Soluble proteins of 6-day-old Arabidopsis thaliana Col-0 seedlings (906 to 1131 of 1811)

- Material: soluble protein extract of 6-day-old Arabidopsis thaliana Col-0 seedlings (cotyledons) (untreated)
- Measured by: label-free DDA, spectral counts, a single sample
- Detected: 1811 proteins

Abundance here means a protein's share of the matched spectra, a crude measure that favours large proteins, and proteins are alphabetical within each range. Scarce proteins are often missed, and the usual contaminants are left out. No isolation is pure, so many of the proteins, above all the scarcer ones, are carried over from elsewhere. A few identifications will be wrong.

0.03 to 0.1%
Gene	Accession	Protein	Usual location
AAC1	P31167	ADP,ATP carrier protein 1, mitochondrial	mitochondrion
ACCT1	Q9FIK7	Acetyl-CoA acetyltransferase 1	cytoplasm and peroxisome
AHB1	O24520	Anaerobic nitrite reductase AHB1	cytoplasm and nucleus
ALDH2B7	Q8S528	Aldehyde dehydrogenase family 2 member B7, mitochondrial	mitochondrion
ASN1	P49078	Asparagine synthetase [glutamine-hydrolyzing] 1	
ASPG1	Q9LS40	Protein ASPARTIC PROTEASE IN GUARD CELL 1	endoplasmic reticulum
At1g17220	Q9SHI1	Translation initiation factor IF-2, chloroplastic	plastid and chloroplast
At1g33590	A0A1P8AWX3	Leucine-rich repeat (LRR) family protein	
At2g45990	A0A178W200	Ribosomal RNA small subunit methyltransferase G	
At4g39280	Q9T034	Phenylalanine--tRNA ligase alpha subunit, cytoplasmic	cytoplasm and cytosol
At4g39970	Q680K2	Haloacid dehalogenase-like hydrolase domain-containing protein At4g39970	plastid and chloroplast
At5g19140	A0A178UAU4	(thale cress) hypothetical protein	
At5g21060	F4K6Y8	Homoserine dehydrogenase	
At5g38830	B3LFA4	Cysteine--tRNA ligase 2, cytoplasmic	cytoplasm and cytosol
At5g47840	Q9FIJ7	Adenylate kinase 2, chloroplastic	plastid and chloroplast
At5g64460	Q9FGF0	Phosphoglycerate mutase-like protein 1	
AT9943_LOCUS11094	A0A7G2ELT2	Small ribosomal subunit protein bS20c	
AT9943_LOCUS16128	A0A7G2EZL9	(thale cress) hypothetical protein	
ATPD	Q9SSS9	ATP synthase subunit delta, chloroplastic	plastid and chloroplast
AXX17_At4g21680	A0A178UX78	Adenylosuccinate lyase	
BXL4	Q9FLG1	Beta-D-xylosidase 4	secreted
CCR1	Q9S9N9	Cinnamoyl-CoA reductase 1	
CLPR1	Q9XJ35	ATP-dependent Clp protease proteolytic subunit-related protein 1, chloroplastic	plastid and chloroplast
CLPR3	Q8L770	ATP-dependent Clp protease proteolytic subunit-related protein 3, chloroplastic	plastid and chloroplast
CRL1	O22809	NAD(P)-binding Rossmann-fold superfamily protein	
EIF2B	Q41969	Eukaryotic translation initiation factor 2 subunit beta	cytoplasm and cytosol
EMB1241	Q9XQC7	GrpE protein homolog	
FAP1	Q9M1X2	Fatty-acid-binding protein 1	plastid and chloroplast
FPS1	Q09152	Farnesyl pyrophosphate synthase 1, mitochondrial	mitochondrion and cytoplasm
GPX1	P52032	Phospholipid hydroperoxide glutathione peroxidase 1, chloroplastic	plastid and chloroplast
GRF5	P42645	14-3-3-like protein GF14 upsilon	cytoplasm and nucleus
GRXS17	Q9ZPH2	Monothiol glutaredoxin-S17	cytoplasm
HCF101	Q6STH5	Fe-S cluster assembly factor HCF101, chloroplastic	plastid and chloroplast
HSK	Q8L7R2	Homoserine kinase	plastid and chloroplast
IMDH2	P93832	3-isopropylmalate dehydrogenase 2, chloroplastic	plastid and chloroplast
ISS1	Q9C969	Aromatic aminotransferase ISS1	cytoplasm
MAB16.20	F4K2Y3	Alpha/beta-Hydrolases superfamily protein	
MLP328	Q9ZVF3	MLP-like protein 328	
NAA15	Q8VZM1	N-terminal acetyltransferase A complex auxiliary subunit NAA15	
NDPK2	O64903	Nucleoside diphosphate kinase II, chloroplastic	plastid and chloroplast
OVA3	Q9FEA2	Glutamate--tRNA ligase, chloroplastic/mitochondrial	plastid and chloroplast
OVA5	Q9LJE2	Lysine--tRNA ligase, chloroplastic/mitochondrial	plastid and chloroplast
OVA9	Q8W4F3	Glutamine--tRNA ligase, cytoplasmic	cytoplasm and cytosol
PAE11	Q9FH82	Pectin acetylesterase 11	secreted and cell wall
PAP13	Q8S9M1	Probable plastid-lipid-associated protein 13, chloroplastic	plastid and chloroplast
PAT	Q9SIE1	Bifunctional aspartate aminotransferase and glutamate/aspartate-prephenate aminotransferase	plastid and chloroplast
PDIL1-3	Q8VX13	Protein disulfide isomerase-like 1-3	endoplasmic reticulum
PME3	O49006	Pectinesterase/pectinesterase inhibitor 3	secreted and extracellular space
PRXIIF	Q9M7T0	Peroxiredoxin-2F, mitochondrial	mitochondrion
PSL5	Q9FN05	Probable glucan 1,3-alpha-glucosidase	endoplasmic reticulum
RABD2C	Q9SEH3	Ras-related protein RABD2c	cell membrane and Golgi
RAF1.2	Q9SR19	Rubisco accumulation factor 1.2, chloroplastic	plastid and chloroplast
RD21B	Q9FMH8	Probable cysteine protease RD21B	
RPL15A	O23515	Large ribosomal subunit protein eL15z	
RPL37AC	Q8RXU5	Large ribosomal subunit protein eL43y	
RPN10	P55034	26S proteasome non-ATPase regulatory subunit 4 homolog	
RPP2B	Q9SLF7	Large ribosomal subunit protein P2y	
RPS12C	Q9SKZ3	Small ribosomal subunit protein eS12y	
RPS24B	Q8LC83	Small ribosomal subunit protein eS24y	
T1N6.22	Q9LQ75	T1N6.22 protein	
TIF3D1	P56820	Eukaryotic translation initiation factor 3 subunit D	cytoplasm
UBP6	Q949Y0	Ubiquitin carboxyl-terminal hydrolase 6	
UGT72B1	Q9M156	UDP-glycosyltransferase 72B1	
UGT75D1	O23406	UDP-glycosyltransferase 75D1	
USP	Q9C5I1	UDP-sugar pyrophosphorylase	
VTC4	Q9M8S8	Inositol-phosphate phosphatase	
XYLA	Q9FKK7	Xylose isomerase	

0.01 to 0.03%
Symbol	Accession	Protein	Usual location
4CL1	Q42524	4-coumarate--CoA ligase 1	
ABCF1	Q9FJH6	ABC transporter F family member 1	
ACLB-1	Q9C522	ATP-citrate synthase beta chain protein 1	cytoplasm and cytosol
ACT1	P0CJ46	Actin-1	cytoplasm and cytoskeleton
ADF2	Q39251	Actin-depolymerizing factor 2	cytoplasm and cytoskeleton
AGAL3	Q8VXZ7	Alpha-galactosidase 3	secreted and cell wall
AHB2	O24521	Anaerobic nitrite reductase AHB2	cytoplasm and nucleus
ALS	P17597	Acetolactate synthase, chloroplastic	plastid and chloroplast
AMI1	Q9FR37	Amidase 1	cytoplasm and nucleus
AP4M	Q9SB50	AP-4 complex subunit mu	Golgi and membrane
APL3	P55231	Glucose-1-phosphate adenylyltransferase large subunit 3, chloroplastic	plastid and chloroplast
APS2	Q43870	ATP sulfurylase 2	plastid and chloroplast
ARD3	Q8W108	Acireductone dioxygenase 3	cytoplasm and nucleus
ASNAP2	Q9SPE6	Alpha-soluble NSF attachment protein 2	membrane
At1g28350	F4HWL4	Tyrosine--tRNA ligase 2, cytoplasmic	cytoplasm and cytosol
At1g56580	A0A178WAJ6	(thale cress) hypothetical protein	
At2g21385	A0A654EUS8	Uncharacterized protein	
At2g29340	F4IKM1	Tropinone reductase homolog At2g29340	
At2g36580	Q9SJQ0	Pyruvate kinase	
At2g44050	O80575	6,7-dimethyl-8-ribityllumazine synthase, chloroplastic	plastid and chloroplast
At3g15020	Q9LKA3	Malate dehydrogenase 2, mitochondrial	mitochondrion
At3g22850	Q9LIL3	Aluminum induced protein with YGL and LRDR motifs	
At3g60450	A0A1I9LN21	Phosphoglycerate mutase family protein	
At4g13360	Q9T0K7	3-hydroxyisobutyryl-CoA hydrolase-like protein 3, mitochondrial	mitochondrion
At4g16260	Q8VZJ2	Probable glucan endo-1,3-beta-glucosidase At4g16260	secreted
At4g37300	A0A7G2F438	(thale cress) hypothetical protein	
At5g06290	Q9C5R8	2-Cys peroxiredoxin BAS1-like, chloroplastic	plastid and chloroplast
At5g16590	Q9FMD7	Probable inactive receptor kinase At5g16590	cell membrane
At5g24490	Q94K97	30S ribosomal protein	
At5g34940	Q9FZP1	Heparanase-like protein 3	lysosome and secreted
At5g39570	Q9FKA5	Uncharacterized protein At5g39570	
At5g48480	Q9LV66	Uncharacterized protein At5g48480	
At5g61510	A0A5S9YGR8	Probable quinone oxidoreductase	
AT9943_LOCUS13609	A0A7G2EWN3	beta-galactosidase	
AT9943_LOCUS17021	A0A7G2F1H0	(thale cress) hypothetical protein	
AT9943_LOCUS17332	A0A7G2F7S9	(thale cress) hypothetical protein	
ATJ3	Q94AW8	Chaperone protein dnaJ 3	membrane
ATPC1	Q01908	ATP synthase gamma chain 1, chloroplastic	plastid and chloroplast
ATX1	Q94BT9	Copper transport protein ATX1	cytoplasm and cytosol
AXX17_At1g17890	A0A178W6J0	(thale cress) hypothetical protein	
AXX17_At5g33590	A0A178UIV8	W2 domain-containing protein	
BCA5	Q94CE3	Beta carbonic anhydrase 5, chloroplastic	plastid and chloroplast
BCCP1	Q42533	Biotin carboxyl carrier protein of acetyl-CoA carboxylase 1, chloroplastic	plastid and chloroplast
BLP1	Q8VZ68	Is a member of the PF	
BPA1	Q9LFD5	Binding partner of ACD11 1	cytoplasm and membrane
BXL6	Q9LXA8	Probable beta-D-xylosidase 6	secreted and extracellular space
C24_LOCUS24361	A0A5S9YBP6	Malate dehydrogenase	
CAD7	Q02971	Cinnamyl alcohol dehydrogenase 7	
CBR2	P83291	NADH-cytochrome b5 reductase-like protein	mitochondrion
CBSX1	O23193	CBS domain-containing protein CBSX1, chloroplastic	plastid and chloroplast
CDI	Q9XIP8	Protein CDI	cytoplasm and cytosol
CHI-B	P19171	Basic endochitinase B	vacuole
CHI1	P41088	Chalcone--flavanone isomerase 1	
CLPT2	Q8GW78	ATP-dependent Clp protease ATP-binding subunit CLPT2, chloroplastic	plastid and chloroplast
CSY3	Q9SJH7	Citrate synthase 3, peroxisomal	peroxisome
CUL1	Q94AH6	Cullin-1	nucleus and cytoplasm
CXE12	Q9SMN0	Probable carboxylesterase 12	
CYP37	P82869	Peptidyl-prolyl cis-trans isomerase CYP37, chloroplastic	plastid and chloroplast
DAAT	Q8L493	D-amino-acid transaminase, chloroplastic	plastid and chloroplast
DDB1A	Q9M0V3	DNA damage-binding protein 1a	cytoplasm and nucleus
DEGP1	O22609	Protease Do-like 1, chloroplastic	plastid and chloroplast
EMB2369	Q9XEA0	Leucine--tRNA ligase, chloroplastic/mitochondrial	plastid and chloroplast
F13K23.5	Q9LPW9	F13K23.5 protein	
F24G16.250	Q9M1X8	Nucleic acid-binding, OB-fold-like protein	
F3H	Q9S818	Naringenin,2-oxoglutarate 3-dioxygenase	
FTSZ1	Q42545	Cell division protein FtsZ homolog 1, chloroplastic	plastid and chloroplast
G6PD1	Q43727	Glucose-6-phosphate 1-dehydrogenase 1, chloroplastic	plastid and chloroplast
GER2	Q9LMU0	Putative GDP-L-fucose synthase 2	
GER3	P94072	Germin-like protein subfamily 3 member 3	secreted and extracellular space
GH3.17	Q9FZ87	Indole-3-acetic acid-amido synthetase GH3.17	
GLTP1	O22797	Glycolipid transfer protein 1	
GPX6	O48646	Probable phospholipid hydroperoxide glutathione peroxidase 6, mitochondrial	mitochondrion
GSTU13	Q9FUS6	Glutathione S-transferase U13	cytoplasm and cytosol
GSTU17	Q9FUS8	Glutathione S-transferase U17	cytoplasm and cytosol
GSTU26	Q9SHH8	Glutathione S-transferase U26	cytoplasm and cytosol
HISN1B	Q8GSJ1	ATP phosphoribosyltransferase 2, chloroplastic	plastid and chloroplast
HLB1	Q9FHY8	Protein HLB1	cytoplasm and endomembrane system
HO1	O48782	Heme oxygenase 1, chloroplastic	plastid and chloroplast
HPD	P93836	4-hydroxyphenylpyruvate dioxygenase	cytoplasm
HSP70-2	P22954	Heat shock 70 kDa protein 2	cytoplasm and cytosol
IGMT4	Q9LPU8	Indole glucosinolate O-methyltransferase 4	
IPP1	Q38929	Isopentenyl-diphosphate Delta-isomerase I, chloroplastic	plastid and chloroplast
JAL35	O04309	Jacalin-related lectin 35	
KAT5	Q570C8	3-ketoacyl-CoA thiolase 5, peroxisomal	peroxisome
KTI4	Q8RXD5	Kunitz trypsin inhibitor 4	endoplasmic reticulum
LTP2	Q9S7I3	Non-specific lipid-transfer protein 2	
MET1	Q94BS2	Protein MET1, chloroplastic	plastid and chloroplast
MLP329	Q9ZVF2	MLP-like protein 329	
MRF3	Q8W4Q4	MA3 DOMAIN-CONTAINING TRANSLATION REGULATORY FACTOR 3	nucleus and cytoplasm
NADP-ME1	O82191	NADP-dependent malic enzyme 1	cytoplasm
NAGK	Q9SCL7	Acetylglutamate kinase, chloroplastic	plastid and chloroplast
NIA1	P11832	Nitrate reductase [NADH] 1	
NIFS1	O49543	Cysteine desulfurase, mitochondrial	mitochondrion
NQR	Q9LK88	NADPH:quinone oxidoreductase	cell membrane
NTF2B	Q9C7F5	Nuclear transport factor 2B	cytoplasm and nucleus
PAB	Q94JY0	Protein IN CHLOROPLAST ATPASE BIOGENESIS, chloroplastic	plastid and chloroplast
PAP2	O49629	Probable plastid-lipid-associated protein 2, chloroplastic	plastid and chloroplast
PAP3	O82291	Probable plastid-lipid-associated protein 3, chloroplastic	plastid and chloroplast
PAT1	Q02166	Anthranilate phosphoribosyltransferase, chloroplastic	plastid and chloroplast
PBB1	O23710	Proteasome subunit beta type-7-A	cytoplasm and nucleus
PBG1	Q7DLR9	Proteasome subunit beta type-4	cytoplasm and nucleus
PER69	Q96511	Peroxidase 69	secreted
PFK7	Q9C5J7	ATP-dependent 6-phosphofructokinase 7	cytoplasm
PFP-ALPHA2	Q9C9K3	Pyrophosphate--fructose 6-phosphate 1-phosphotransferase subunit alpha 2	cytoplasm
PHOS34	Q8L4N1	Universal stress protein PHOS34	plastid and chloroplast
PIP	P93732	Proline iminopeptidase	cytoplasm
PIP1-2	Q06611	Aquaporin PIP1-2	cell membrane
PORC	O48741	Protochlorophyllide reductase C, chloroplastic	plastid and chloroplast
PP2AA3	Q38951	Serine/threonine-protein phosphatase 2A 65 kDa regulatory subunit A gamma isoform	cytoplasm and cytosol
PPOX1	Q9LTX3	Pyridoxine/pyridoxamine 5'-phosphate oxidase 1, chloroplastic	plastid and chloroplast
PRP39-1	Q93ZR3	Pre-mRNA-processing factor 39-1	nucleus
PSB27-1	Q9LR64	Photosystem II repair protein PSB27-H1, chloroplastic	plastid and chloroplast
PTP1	O82656	Protein-tyrosine-phosphatase PTP1	cytoplasm and cytosol
PUB1	Q9LF41	Probable ubiquitin conjugation factor E4	cytoplasm and nucleus
PUR5	Q05728	Phosphoribosylformylglycinamidine cyclo-ligase, chloroplastic	plastid and chloroplast
PUR7	P38025	Phosphoribosylaminoimidazole-succinocarboxamide synthase, chloroplastic	plastid and chloroplast
RBG8	Q03251	Glycine-rich RNA-binding protein 8	cytoplasm and nucleus
RFS5	Q9FND9	Probable galactinol--sucrose galactosyltransferase 5	
RGTA1	Q8VYB7	Geranylgeranyl transferase type-2 subunit alpha 1	
RHM3	Q9LH76	Trifunctional UDP-glucose 4,6-dehydratase/UDP-4-keto-6-deoxy-D-glucose 3,5-epimerase/UDP-4-keto-L-rhamnose-reductase RHM3	
RNJ	Q84W56	Ribonuclease J	plastid and chloroplast
RPL10AC	P59231	Large ribosomal subunit protein uL1x	
rpl16	P56793	Large ribosomal subunit protein uL16c	plastid and chloroplast
RPL21	P51412	Large ribosomal subunit protein bL21c	plastid and chloroplast
RPL22C	Q9FE58	Large ribosomal subunit protein eL22y	
RPL28C	Q9M0E2	Large ribosomal subunit protein eL28y	
RPL31	Q9FWS4	Large ribosomal subunit protein bL31c	plastid and chloroplast
RPL31A	Q9SLL7	Large ribosomal subunit protein eL31z	
RPL36C	Q9LZ57	Large ribosomal subunit protein eL36x	
RPL4D	P49691	Large ribosomal subunit protein uL4y	
RPL6A	Q9FZ76	Large ribosomal subunit protein eL6z	
rpoB	P50546	DNA-directed RNA polymerase subunit beta	plastid and chloroplast
rpoC2	P56764	DNA-directed RNA polymerase subunit beta''	plastid and chloroplast
rps15	P56805	Small ribosomal subunit protein uS15c	plastid and chloroplast
RPS16-1	O65686	Small ribosomal subunit protein bS16cy	plastid and chloroplast
RPS25B	Q9SIK2	Small ribosomal subunit protein eS25y	
RPS3B	Q9M339	Small ribosomal subunit protein uS3y	
rps7-A	P61841	Small ribosomal subunit protein uS7cz/uS7cy	plastid and chloroplast
RPS7B	Q9M885	Small ribosomal subunit protein eS7y	
SBP2	Q93WN0	Selenium-binding protein 2	
SCPL26	Q9ZQQ0	Serine carboxypeptidase-like 26	secreted
SDH1-1	O82663	Succinate dehydrogenase [ubiquinone] flavoprotein subunit 1, mitochondrial	mitochondrion
SEC24A	Q9SFU0	Protein transport protein SEC24 A	cytoplasmic vesicle and copii-coated vesicle membrane
SEH	Q42566	soluble epoxide hydrolase	
SGT1B	Q9SUT5	Protein SGT1 homolog B	cytoplasm and nucleus
SPDSYN2	O48661	Spermidine synthase 2	
SYNO	O48593	Asparagine--tRNA ligase, chloroplastic/mitochondrial	plastid and chloroplast
THF1	Q9SKT0	Protein THYLAKOID FORMATION 1, chloroplastic	plastid and chloroplast
THIC	O82392	Phosphomethylpyrimidine synthase, chloroplastic	plastid and chloroplast
TIF3K1	Q9SZA3	Eukaryotic translation initiation factor 3 subunit K	cytoplasm
TIF4A-2	P41377	Eukaryotic initiation factor 4A-2	cytoplasm
TL17	P81760	Thylakoid lumenal 17.4 kDa protein, chloroplastic	plastid and chloroplast
TRXM2	Q9SEU8	Thioredoxin M2, chloroplastic	plastid and chloroplast
UBC35	Q94A97	Ubiquitin-conjugating enzyme E2 35	
UGT88A1	Q9LK73	UDP-glycosyltransferase 88A1	
XTH7	Q8LER3	Probable xyloglucan endotransglucosylase/hydrolase protein 7	secreted and cell wall
XYL1	Q9S7Y7	Alpha-xylosidase 1	secreted and cell wall
YCF54	Q9LVM3	Protein YCF54, chloroplastic	plastid and chloroplast
ZDS1	Q38893	Zeta-carotene desaturase, chloroplastic/chromoplastic	plastid and chloroplast